Title: Paracoccidioides brasiliensis PADG_04516 – Glutamate dehydrogenase

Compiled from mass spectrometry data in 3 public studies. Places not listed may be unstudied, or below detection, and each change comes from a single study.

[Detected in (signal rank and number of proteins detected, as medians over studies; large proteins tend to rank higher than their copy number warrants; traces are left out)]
• cultured cells: #240 of 1000 (2 studies, 140 to 330)
• yeast cells: #380 of 1200 (1 study)

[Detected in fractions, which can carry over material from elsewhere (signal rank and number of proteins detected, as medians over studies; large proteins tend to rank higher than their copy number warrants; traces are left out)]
• cultured cells, extracellular vesicles: #18 of 660 (1 study)